# Monosome-fraction proteins of freshly harvested seeds from Arabidopsis thaliana accessions Cvi-0 and Col-0

Two Arabidopsis accessions with contrasting seed dormancy were compared: Columbia (Col-0), which germinates readily, and Cape Verde Islands (Cvi-0), which is deeply dormant. Dry seeds were sampled right after harvest, extracts were separated on sucrose gradients, and the monosome fraction was analysed by label-free proteomics. The monosome fraction contains single ribosomes and other complexes that sediment with them.

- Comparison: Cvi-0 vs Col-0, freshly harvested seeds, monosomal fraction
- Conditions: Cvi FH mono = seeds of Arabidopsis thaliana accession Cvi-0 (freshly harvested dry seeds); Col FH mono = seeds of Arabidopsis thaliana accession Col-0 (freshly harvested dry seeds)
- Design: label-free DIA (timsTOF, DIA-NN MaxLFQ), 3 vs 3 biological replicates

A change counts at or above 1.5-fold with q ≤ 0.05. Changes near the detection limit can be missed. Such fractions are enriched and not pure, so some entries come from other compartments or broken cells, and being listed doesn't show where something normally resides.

Of 5607 proteins compared, 23 were higher and 41 lower in “Cvi FH mono” than in “Col FH mono”.

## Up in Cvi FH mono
MLP-like protein 28 (MLP28): 22-fold, 2/2 agree; At5g65760 (MPA24.11): 7.6-fold, 3/3 agree; DUF946 family protein (DUF946) (At2g44260): 6.5-fold, 3/3 agree; Germin-like protein subfamily 1 member 6 (At3g04200): 6.1-fold, 3/3 agree; Pectin lyase-like superfamily protein (F9D16.290): 5.9-fold, 3/3 agree; Glutathione S-transferase F6 (GSTF6/GSTF7): 5.6-fold, 3/3 agree; D-alanine-D-alanine ligase family (At3g08840): 3.7-fold, 3/3 agree.

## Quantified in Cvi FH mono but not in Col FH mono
At4g33120 (At4g33120): 3/3 replicates; At4g15260 (DL3675W): 3/3 replicates; Cytochrome P450 71A15 (CYP71A15): 3/3 replicates; Dihydroxyacetone kinase (At1g48430): 3/3 replicates; L-gulonolactone oxidase 5 (GULLO5): 3/3 replicates; Protein STRICTOSIDINE SYNTHASE-LIKE 2 (SSL2): 3/3 replicates; N-(sulfonatooxy)alkenimidothioic acid sulfate-lyase (epithionitrile-forming) (ESP): 3/3 replicates; UDP-glycosyltransferase 78D4 (UGT78D4): 3/3 replicates; Secretory carrier-associated membrane protein 5 (SCAMP5): 3/3 replicates; Internal alternative NAD(P)H-ubiquinone oxidoreductase A1, mitochondrial (NDA1): 3/3 replicates; Cytochrome P450 71B17 (CYP71B17): 3/3 replicates; Cytochrome P450, family 705, subfamily A, polypeptide 32 (CYP705A32): 3/3 replicates; 1,8-cineole synthase 1, chloroplastic (TPS27/TPS23): 3/3 replicates; Glutathione S-transferase U10 (GSTU10): 3/3 replicates; Early nodulin-like protein 10 (ENODL10): 3/3 replicates; Alpha/beta-Hydrolases superfamily protein (At1g74290): 3/3 replicates.

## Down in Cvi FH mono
Cytochrome P450 71B10 (CYP71B10): 42-fold, 2/2 agree; RNA-binding protein CP31B, chloroplastic (CP31B): 13-fold, 2/2 agree; Probable phosphoglucomutase, cytoplasmic 2 (At1g70730): 9-fold, 3/3 agree; Beta-D-xylosidase 3 (BXL3): 8.5-fold, 2/2 agree; Small ribosomal subunit protein bS16cy (RPS16-1): 8-fold, 3/3 agree; Non-classical arabinogalactan protein 31 (AGP31): 7.8-fold, 3/3 agree; Small ribosomal subunit protein uS8c (rps8): 7.7-fold, 3/3 agree; Coatomer subunit alpha-1 (At1g62020/At2g21390): 6.3-fold, 3/3 agree; 17.4 kDa class III heat shock protein (HSP17.4B): 6.2-fold, 3/3 agree; Coatomer subunit alpha-2 (At2g21390): 6-fold, 3/3 agree; Histone deacetylase HDT3 (HDT3): 4.4-fold, 3/3 agree.

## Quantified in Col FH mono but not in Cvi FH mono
Large ribosomal subunit protein bL20c (rpl20): 3/3 replicates; Large ribosomal subunit protein uL23cz/uL23cy (rpl23-A): 3/3 replicates; Putative cytochrome c oxidase subunit 6b-like (At1g32710): 3/3 replicates; Aspartate--tRNA ligase 1, cytoplasmic (At4g26870): 3/3 replicates; Small ribosomal subunit protein uS14c (rps14): 3/3 replicates; Small ribosomal subunit protein bS18c (rps18): 3/3 replicates; Subtilisin-like protease SBT5.4 (SBT5.4): 3/3 replicates; Glutathione S-transferase U24 (GSTU24): 3/3 replicates; Large ribosomal subunit protein bL33c (rpl33): 3/3 replicates; Probable dihydroneopterin aldolase 3 (FOLB3): 3/3 replicates; GDSL esterase/lipase ESM1 (ESM1): 3/3 replicates; Expansin-A6 (EXPA6): 3/3 replicates.
Alpha/beta-Hydrolases superfamily protein (At1g74300): 3/3 replicates; Protein FATTY ACID EXPORT 2, chloroplastic (FAX2): 3/3 replicates; Probable peroxygenase 3 (PXG3): 3/3 replicates; Cation/calcium exchanger 3 (CCX3): 3/3 replicates; IGR motif protein (At3g05810): 3/3 replicates; Germin-like protein subfamily 1 member 16 (At5g39130): 3/3 replicates; Heat-inducible transcription repressor (DUF639) (At1g48840): 3/3 replicates; Probable rRNA-processing protein EBP2 homolog (EBP2): 3/3 replicates; Small ribosomal subunit protein uS11m (NFD3): 3/3 replicates; Cytochrome P450 71A22 (CYP71A22): 3/3 replicates; Ornithine transcarbamylase, chloroplastic (OTC): 3/3 replicates; Zinc finger CCCH domain-containing protein 2 (TZF4): 3/3 replicates.
At1g62120 (MTERF32): 3/3 replicates; Phosphatidylinositol-3-phosphatase SAC1 (SAC1): 3/3 replicates; GDSL esterase/lipase LIP-4 (LIP4): 3/3 replicates; At5g02050 (At5g02050): 3/3 replicates; Heat-inducible transcription repressor (DUF639) (At3g18350): 3/3 replicates; AT5g49210/K21P3_8 (At5g49210): 3/3 replicates.

Epithiospecifier protein (ESP), which takes part in glucosinolate breakdown, was detected only in Cvi-0, and several cytochrome P450s differ between the accessions. Several plastid-encoded ribosomal proteins, such as rpl20, rps14 and rps18, were not detected in Cvi-0. Proteins were matched against the Col-0 reference sequence, so sequence differences in Cvi-0 can lower detection of some proteins independently of their amount.